**GLYMA_03G219500, Peptidase_S9 domain-containing protein in Glycine max**

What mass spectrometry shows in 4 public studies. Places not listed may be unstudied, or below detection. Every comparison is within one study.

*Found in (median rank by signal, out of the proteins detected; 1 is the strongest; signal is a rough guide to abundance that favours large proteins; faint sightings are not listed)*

leaf: no. 860 of 4500 (2 studies, 620 to 1100)
root: no. 1300 of 5500 (1 study)
leaf (Glycine max with Tetranychus urticae): no. 550 of 840 (1 study)